**RPL21, Large ribosomal subunit protein eL21 in Homo sapiens (entries 1 to 298 of 1195)**

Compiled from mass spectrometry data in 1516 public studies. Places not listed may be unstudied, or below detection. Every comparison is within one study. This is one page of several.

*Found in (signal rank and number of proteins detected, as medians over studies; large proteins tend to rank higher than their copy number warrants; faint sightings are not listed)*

* BLM cells — no. 57 of 7700 (1 study)
* SK-MEL-147 cells — no. 59 of 8000 (1 study)
* prostate tumor orthograft (Homo sapiens with Mus musculus) — no. 37 of 3000 (1 study)
* MDA-MB-415 cells — no. 60 of 4000 (1 study)
* EGI-1 cells — no. 77 of 5800 (1 study)
* SEM cells — no. 100 of 8100 (1 study)
* IMR-90 cells — no. 100 of 7500 (1 study)
* Huh7 cells (Homo sapiens with MERS coronavirus) — no. 100 of 6900 (1 study)
* BE(2)-C cells — no. 99 of 5400 (2 studies, 92 to 110)
* hESC-derived organoids — no. 120 of 7200 (1 study)
* DAOY cells — no. 110 of 5900 (2 studies, 46 to 180)
* HT-1080 cells — no. 110 of 5000 (5 studies, 99 to 2300)
* induced hepatocytes — no. 120 of 5900 (1 study)
* HCC1937 cells — no. 100 of 4100 (1 study)
* U1 cells (Homo sapiens with Human immunodeficiency virus 1) — no. 130 of 6400 (1 study)
* RCC4 cells — no. 140 of 6300 (1 study)
* SK-N-BE(2)-C cells — no. 120 of 4700 (1 study)
* pericytes — no. 140 of 6500 (1 study)
* SK-MEL-239 cells — no. 120 of 4700 (1 study)
* microglia — no. 160 of 7200 (1 study)
* brain endothelial cells — no. 180 of 8500 (1 study)
* hematopoietic stem cells — no. 120 of 3500 (1 study)
* OV81.2 cells — no. 170 of 7200 (1 study)
* telencephalic organoids — no. 160 of 5900 (1 study)
* spleen — no. 120 of 3200 (1 study)
* kidney endothelial cells — no. 190 of 8500 (1 study)
* HT-29 cells — no. 170 of 7100 (6 studies, 97 to 2600)
* CuFi-5 cells — no. 120 of 3700 (1 study)
* LP-1 cells — no. 190 of 8100 (1 study)
* OPM-2 cells — no. 190 of 8100 (1 study)
* RD cells — no. 180 of 7700 (2 studies, 160 to 210)
* iPSC-derived astrocytes (Homo sapiens with JC polyomavirus) — no. 180 of 7600 (1 study)
* BEAS-2B cells — no. 150 of 5100 (2 studies, 81 to 220)
* HMy2.C1R cells — no. 190 of 7700 (1 study)
* KM12C cells — no. 180 of 6800 (1 study)
* imBMEP-A cells — no. 130 of 3500 (1 study)
* HBEC3-KT cells — no. 160 of 4600 (1 study)
* MV4-11 cells — no. 180 of 6300 (6 studies, 94 to 590)
* HMEC-1 cells — no. 130 of 3300 (1 study)
* 143B cells — no. 160 of 4500 (1 study)
* OV231 cells — no. 200 of 7200 (1 study)
* MUTZ-3 cells — no. 150 of 4200 (1 study)
* blood outgrowth endothelial cells — no. 220 of 8300 (1 study)
* Hep3B2.1-7 cells — no. 190 of 6600 (1 study)
* hTERT RPE-1 cells — no. 200 of 7100 (3 studies, 170 to 420)
* 293T cells (Homo sapiens with Severe acute respiratory syndrome coronavirus 2) — no. 210 of 7600 (1 study)
* Flp-In 293 cells — no. 210 of 7700 (1 study)
* lung endothelial cells — no. 220 of 8500 (1 study)
* VL-17A cells — no. 190 of 6100 (1 study)
* limbal epithelial stem cells — no. 160 of 4100 (1 study)
* iPSC-derived midbrain progenitor cells — no. 200 of 6700 (1 study)
* A431 cells — no. 200 of 6200 (4 studies, 62 to 450)
* glioma stem cells — no. 220 of 7000 (3 studies, 65 to 1800)
* SNU-423 cells — no. 210 of 6600 (1 study)
* Merkel cell carcinoma xenograft tumor (Homo sapiens with Mus musculus) — no. 270 of 11000 (1 study)
* liver endothelial cells — no. 240 of 8400 (1 study)
* PEO1 cells — no. 210 of 6300 (1 study)
* ES-2 cells — no. 180 of 4800 (1 study)
* pericytes (Homo sapiens with Human immunodeficiency virus 1 with Severe acute respiratory syndrome coronavirus 2) — no. 220 of 6500 (1 study)
* pelvis bone marrow — no. 200 of 5500 (1 study)
* endothelial colony forming cells — no. 250 of 8300 (1 study)
* vertebra bone marrow — no. 200 of 5400 (1 study)
* double-positive cells — no. 210 of 5800 (1 study)
* Ramos cells — no. 190 of 4500 (5 studies, 76 to 290)
* patient-derived tumoroids — no. 230 of 6600 (1 study)
* BT40 cells — no. 190 of 4600 (1 study)
* KM12SM cells — no. 230 of 6700 (1 study)
* iPSC-derived cardiac cells — no. 240 of 6800 (1 study)
* cardiac endothelial cells — no. 270 of 8400 (1 study)
* JHOC-5 cells — no. 240 of 6900 (2 studies, 180 to 310)
* stem cell-derived cardiomyocyte aggregates — no. 190 of 4000 (1 study)
* LS180 cells — no. 310 of 11000 (1 study)
* B-ALL cells — no. 130 of 1800 (1 study)
* VCaP cells — no. 240 of 6300 (2 studies, 180 to 300)
* skin organoid epidermis — no. 250 of 7100 (1 study)
* cardiac microtissue — no. 170 of 3300 (1 study)
* patient-derived glioblastoma cells — no. 190 of 4100 (1 study)
* LX-2 cells — no. 260 of 7300 (2 studies, 200 to 320)
* KM12 cells — no. 230 of 5500 (2 studies, 100 to 360)
* pericytes (Homo sapiens with Severe acute respiratory syndrome coronavirus 2) — no. 250 of 6500 (1 study)
* HUVEC — no. 240 of 6000 (7 studies, 200 to 810)
* SCC61 cells — no. 180 of 3300 (1 study)
* MOLT-16 cells — no. 180 of 3400 (1 study)
* melanoma tumor — no. 160 of 2700 (1 study)
* HK-2 cells — no. 210 of 4600 (2 studies, 170 to 250)
* skin tumor — no. 250 of 6500 (1 study)
* HAP1 cells — no. 260 of 7100 (11 studies, middle half 140 to 600)
* MD55A3 cells — no. 280 of 7700 (1 study)
* HEK293 Flp-In cells — no. 290 of 8400 (1 study)
* NCI-H2030 cells — no. 240 of 5600 (2 studies, 180 to 300)
* diffuse intrinsic pontine glioma cells — no. 160 of 2600 (1 study)
* H1792 cells — no. 170 of 2900 (1 study)
* neurons — no. 250 of 5800 (1 study)
* SK-MEL-28 cells — no. 270 of 7000 (2 studies, 200 to 340)
* MelJuSo cells — no. 230 of 5000 (2 studies, 200 to 260)
* NIH:OVCAR-3 cells — no. 230 of 4900 (1 study)
* LNCaP AI cells — no. 270 of 6700 (1 study)
* A549-ACE2 cells (Homo sapiens with Severe acute respiratory syndrome-related coronavirus) — no. 250 of 5700 (1 study)
* adipose-derived stem cells — no. 180 of 3100 (1 study)
* brainstem organoids — no. 180 of 3000 (1 study)
* LPS141 cells — no. 270 of 6600 (1 study)
* H9 embryonic stem cells — no. 230 of 4600 (1 study)
* Ishikawa cells — no. 250 of 5400 (2 studies, 240 to 250)
* fibroblasts (Homo sapiens with human cytomegalovirus) — no. 280 of 6600 (1 study)
* IGROV1 cells — no. 240 of 5200 (1 study)
* SK-HEP-1 cells — no. 210 of 3600 (1 study)
* NCI-H1975 cells — no. 260 of 5500 (2 studies, 69 to 440)
* Huh7 cells (Homo sapiens with Zika virus) — no. 150 of 1800 (1 study)
* skull bone marrow — no. 230 of 4300 (1 study)
* SW620 cells — no. 250 of 5000 (6 studies, 200 to 510)
* Huh7 xenograft tumor (Homo sapiens with Mus musculus) — no. 230 of 4400 (1 study)
* lymphoma cell lines — no. 330 of 9100 (1 study)
* aortic endothelial cells — no. 270 of 6100 (2 studies, 220 to 320)
* trophectoderm-like cells — no. 320 of 8600 (1 study)
* SK-MEL-2 cells — no. 280 of 6600 (1 study)
* cytotrophoblast progenitor cells — no. 190 of 2900 (1 study)
* T-REx-293 cells — no. 300 of 7100 (2 studies, 180 to 430)
* oral squamous cell carcinoma — no. 240 of 4600 (1 study)
* lentoid bodies — no. 340 of 8700 (1 study)
* HEK293A cells — no. 240 of 4400 (1 study)
* H441 cells — no. 320 of 7600 (3 studies, 310 to 930)
* coronary artery smooth muscle cells — no. 230 of 3800 (1 study)
* HLE-B3 cells — no. 260 of 4600 (1 study)
* gastric cancer cell lines — no. 320 of 7500 (1 study)
* KM12L4a cells — no. 280 of 5600 (1 study)
* AC16 cells — no. 300 of 6500 (2 studies, 190 to 420)
* iPSC-derived neurons — no. 310 of 6800 (6 studies, 67 to 620)
* cholangiocytes — no. 330 of 7500 (1 study)
* 1BR3-hTERT cells — no. 330 of 7400 (1 study)
* SKOV3-IP1 cells — no. 310 of 6300 (1 study)
* A1847 cells — no. 260 of 4400 (1 study)
* OE33 cells — no. 260 of 4600 (2 studies, 250 to 280)
* A2780 cells — no. 310 of 6100 (4 studies, 210 to 680)
* 293T cells — no. 290 of 5400 (2 studies, 210 to 370)
* LUHMES cells — no. 270 of 4700 (2 studies, 170 to 380)
* cultured cancer cells — no. 360 of 8300 (1 study)
* pancreas — no. 240 of 3600 (6 studies, 38 to 1300)
* QBI-293 cells — no. 340 of 7000 (1 study)
* H1299 cells — no. 340 of 7300 (3 studies, 340 to 460)
* NCI-H1650 cells — no. 230 of 3300 (1 study)
* ACHN cells — no. 240 of 3400 (1 study)
* JeKo-1 cells — no. 300 of 5500 (1 study)
* AMO-1 cells — no. 260 of 3900 (2 studies, 92 to 430)
* Huh7 cells (Homo sapiens with Dengue virus) — no. 180 of 1800 (1 study)
* fibroblasts (Homo sapiens with Human betaherpesvirus 5) — no. 340 of 6900 (1 study)
* SW480 cells — no. 330 of 6500 (9 studies, middle half 250 to 470)
* HFFF2 cells (Homo sapiens with Human betaherpesvirus 5) — no. 340 of 6800 (1 study)
* colorectal cancer organoids — no. 330 of 6200 (3 studies, 140 to 460)
* HaCaT cells (Homo sapiens with Human alphaherpesvirus 1) — no. 320 of 5800 (1 study)
* SeAx cells — no. 250 of 3500 (1 study)
* SH-SY5Y cells — no. 350 of 7100 (16 studies, middle half 210 to 660)
* neural stem cells — no. 390 of 8400 (2 studies, 320 to 460)
* CCRF-CEM cells — no. 250 of 3600 (1 study)
* induced pluripotent stem cells — no. 350 of 7000 (20 studies, middle half 180 to 580)
* OVCAR-3 cells — no. 360 of 7300 (3 studies, 190 to 510)
* rectal cancer — no. 270 of 4000 (1 study)
* OKF6/TERT1 cells — no. 270 of 4100 (1 study)
* metastatic pancreatic ductal adenocarcinoma tumor — no. 350 of 7000 (1 study)
* JSQ-3 cells — no. 240 of 3300 (1 study)
* low-grade serous ovarian carcinoma cell lines — no. 320 of 5500 (1 study)
* SCC-25 cells — no. 240 of 3300 (1 study)
* Huh7 cells (Homo sapiens with Poliovirus) — no. 180 of 1800 (1 study)
* menstrual blood-derived mesenchymal stem cells — no. 150 of 1300 (1 study)
* epithelial cells — no. 230 of 2900 (1 study)
* Jurkat cells — no. 310 of 5000 (20 studies, middle half 180 to 510)
* NCI-H660 cells — no. 420 of 9500 (1 study)
* prostate cancer organoids — no. 370 of 7100 (1 study)
* SK-N-SH cells (Homo sapiens with West Nile virus) — no. 250 of 3200 (1 study)
* Huh7 cells — no. 350 of 6500 (14 studies, middle half 170 to 440)
* BJ-5ta cells — no. 350 of 6400 (1 study)
* A549 cells (Homo sapiens with Influenza A virus) — no. 370 of 7100 (4 studies, 140 to 580)
* SK-N-BE(2) cells — no. 360 of 6600 (2 studies, 330 to 390)
* MRC-5 cells — no. 260 of 3500 (3 studies, 260 to 540)
* N/TERT keratinocytes — no. 300 of 4700 (1 study)
* colon cancer cells — no. 350 of 6100 (1 study)
* OVSAHO cells — no. 320 of 5000 (1 study)
* HCC827 cells — no. 300 of 4500 (2 studies, 250 to 350)
* IMR-32 cells — no. 250 of 3200 (1 study)
* teratoma — no. 260 of 3400 (1 study)
* OCI-AML2 cells — no. 330 of 5200 (2 studies, 150 to 500)
* SK-N-SH cells (Homo sapiens with Japanese encephalitis virus) — no. 260 of 3200 (1 study)
* OECM-1 cells — no. 370 of 6700 (1 study)
* HEK293 cells — no. 340 of 5500 (52 studies, middle half 190 to 500)
* LS174T cells — no. 310 of 4700 (2 studies)
* K562 cells — no. 350 of 5900 (24 studies, middle half 220 to 870)
* SK-N-SH cells — no. 260 of 3300 (1 study)
* P12-ICHIKAWA cells — no. 260 of 3300 (1 study)
* SNU-C5 cells (Homo sapiens with Escherichia coli) — no. 440 of 9100 (1 study)
* iPSC-derived podocytes — no. 270 of 3400 (1 study)
* CD34+ hematopoietic stem/progenitor cells — no. 380 of 7000 (1 study)
* neural progenitor cells — no. 370 of 6500 (4 studies, 27 to 710)
* ACH-3P cells — no. 240 of 2600 (1 study)
* OCI cells — no. 250 of 2900 (1 study)
* fibroblasts — no. 350 of 5700 (6 studies, 220 to 550)
* HepaRG cells — no. 220 of 2200 (3 studies, 150 to 350)
* WM-266-4 cells — no. 230 of 2500 (1 study)
* prostate cancer cells — no. 400 of 7100 (3 studies, 95 to 500)
* MCF10A cells — no. 280 of 3400 (11 studies, middle half 200 to 420)
* H1688 cells — no. 220 of 2200 (1 study)
* HEK293T cells — no. 340 of 5300 (46 studies, middle half 220 to 460)
* QH cells — no. 280 of 3500 (1 study)
* luminal progenitor cells — no. 360 of 5800 (1 study)
* astrocytes (Homo sapiens with Severe acute respiratory syndrome coronavirus 2) — no. 360 of 5600 (1 study)
* MNT-1 cells — no. 360 of 5800 (2 studies, 290 to 440)
* SNU-387 cells — no. 380 of 6300 (2 studies, 210 to 550)
* HFE145 cells — no. 240 of 2400 (1 study)
* Caki-1 cells — no. 230 of 2300 (2 studies, 220 to 240)
* articular chondrocytes — no. 310 of 4000 (2 studies, 290 to 330)
* umbilical vein endothelial cells — no. 310 of 4100 (6 studies, 150 to 690)
* LN-18 cells — no. 230 of 2300 (1 study)
* HFF-1 cells — no. 330 of 4700 (4 studies, 34 to 390)
* MEG-01 cells — no. 420 of 7300 (2 studies, 100 to 730)
* THP-1 cells — no. 330 of 4400 (19 studies, middle half 230 to 580)
* SNU-C5 cells — no. 440 of 8000 (1 study)
* stratum corneum — no. 290 of 3500 (1 study)
* bone marrow mesenchymal progenitor cells — no. 290 of 3500 (1 study)
* keratinocytes — no. 320 of 4100 (6 studies, 120 to 1200)
* SK-N-BE(2) cells (Homo sapiens with Human alphaherpesvirus 3) — no. 370 of 5600 (1 study)
* Huh-7 Lunet cells — no. 260 of 2700 (1 study)
* T47D cells — no. 320 of 4300 (8 studies, middle half 240 to 500)
* dermal fibroblasts — no. 360 of 5300 (10 studies, middle half 220 to 530)
* H1944 cells — no. 260 of 2700 (1 study)
* U251 cells — no. 370 of 5400 (3 studies, 240 to 550)
* melanoma — no. 430 of 7300 (3 studies, 320 to 570)
* lung microvascular endothelial cells — no. 340 of 4600 (1 study)
* ChiPS4 cells — no. 310 of 3900 (1 study)
* MO3.13 cells — no. 220 of 2000 (3 studies, 180 to 980)
* germinal vesicle oocytes — no. 390 of 6000 (1 study)
* head and neck squamous cell carcinoma tumor — no. 480 of 9200 (1 study)
* HCT116 cells — no. 360 of 5100 (34 studies, middle half 270 to 530)
* RKO cells — no. 360 of 5200 (9 studies, middle half 270 to 660)
* naive T cells — no. 370 of 5400 (1 study)
* HSC-6 cells — no. 290 of 3200 (1 study)
* coronary artery endothelial cells — no. 320 of 3900 (4 studies, 210 to 1100)
* DLD-1 cells — no. 320 of 3800 (9 studies, middle half 270 to 340)
* OMM2.3 cells — no. 300 of 3300 (1 study)
* Calu-3 cells (Homo sapiens with Severe acute respiratory syndrome coronavirus 2) — no. 440 of 7400 (4 studies, 120 to 880)
* WM239A cells — no. 440 of 7200 (1 study)
* jejunal enteroids — no. 430 of 6700 (1 study)
* adrenal gland — no. 420 of 6300 (3 studies, 410 to 1300)
* ovarian tumor — no. 450 of 7300 (3 studies, 440 to 540)
* MM.1S cells — no. 390 of 5600 (8 studies, middle half 330 to 650)
* 22Rv1 cells — no. 380 of 5100 (9 studies, middle half 240 to 470)
* pancreatic islets — no. 360 of 4700 (3 studies, 350 to 790)
* C3A cells — no. 310 of 3400 (1 study)
* A375 cells — no. 400 of 5800 (15 studies, middle half 240 to 560)
* SiHa cells (Homo sapiens with Human papillomavirus type 16) — no. 330 of 3900 (1 study)
* Calu-3 cells — no. 460 of 7400 (2 studies, 340 to 580)
* HPNE cells — no. 370 of 4900 (1 study)
* MOLM-13 cells — no. 370 of 4800 (4 studies, 76 to 600)
* SQ20B cells — no. 300 of 3200 (1 study)
* MIA PaCa-2 cells — no. 380 of 5100 (13 studies, middle half 280 to 550)
* EBC-1 cells — no. 450 of 7100 (1 study)
* skin fibroblasts — no. 340 of 4100 (8 studies, middle half 220 to 450)
* SIG-M5 cells — no. 410 of 5800 (1 study)
* MKN cells — no. 250 of 2200 (1 study)
* TIG-3 cells — no. 440 of 6700 (1 study)
* HMC3 cells — no. 480 of 8100 (2 studies, 370 to 600)
* T24 cells — no. 360 of 4400 (4 studies, 240 to 1100)
* SK-BR-3 cells — no. 400 of 5600 (3 studies, 360 to 1200)
* H226 cells — no. 300 of 3100 (1 study)
* Caco-2 cells — no. 360 of 4500 (7 studies, 110 to 1500)
* NLF cells — no. 320 of 3600 (1 study)
* PEER cells — no. 320 of 3400 (1 study)
* A549 cells (Homo sapiens with Severe acute respiratory syndrome coronavirus 2) — no. 350 of 4100 (4 studies, 280 to 450)
* iPSC-derived dopaminergic neurons — no. 510 of 8800 (1 study)
* KG-1 cells — no. 420 of 6000 (1 study)
* DU145 cells — no. 430 of 6200 (2 studies, 280 to 590)
* endometrium — no. 350 of 4000 (1 study)
* astrocytes (Homo sapiens with Human immunodeficiency virus 1 with Severe acute respiratory syndrome coronavirus 2) — no. 410 of 5600 (1 study)
* trophectoderm stem cells — no. 300 of 3000 (1 study)
* ECRF24 cells — no. 320 of 3300 (1 study)
* AGS cells — no. 400 of 5300 (3 studies, 270 to 410)
* mesenchymal stem cells — no. 380 of 4800 (4 studies, 150 to 1100)
* activated CD4+ T cells — no. 320 of 3400 (1 study)
* CD3+ T cells — no. 310 of 3100 (1 study)
* breast cell lines — no. 270 of 2300 (1 study)
* SW1463 cells — no. 520 of 8600 (1 study)
* intermediate monocytes — no. 360 of 4100 (1 study)
* conventional CD4+ T cells — no. 310 of 3000 (1 study)
* intracellular in epithelial cells (Pseudomonas aeruginosa with Homo sapiens) — no. 370 of 4200 (1 study)
* regulatory T cells — no. 320 of 3100 (1 study)
* liver sinusoidal endothelial cells — no. 470 of 6800 (1 study)
* HUVEC-CS cells — no. 440 of 5900 (1 study)
* SD-1 cells — no. 430 of 5700 (1 study)
* KURAMOCHI cells — no. 410 of 5100 (1 study)
* HSB-2 cells — no. 330 of 3300 (1 study)
* LGG275 astrocytoma cells — no. 420 of 5300 (1 study)
* A549 cells — no. 450 of 6200 (31 studies, middle half 310 to 650)
* Expi293F cells — no. 330 of 3400 (1 study)
* HFF-1 cells (Homo sapiens with Monkeypox virus) — no. 320 of 3000 (1 study)
* HFFF2 cells — no. 470 of 6700 (1 study)
* MDA-MB-231 cells — no. 370 of 4200 (39 studies, middle half 260 to 500)
* KGN cells — no. 370 of 4100 (3 studies, 360 to 550)
* EOL-1 cells — no. 440 of 5900 (1 study)
* valve interstitial cells — no. 500 of 7600 (1 study)
* OCI-AML3 cells — no. 380 of 4300 (3 studies, 150 to 560)
* EA.hy926 cells — no. 520 of 7900 (2 studies, 450 to 580)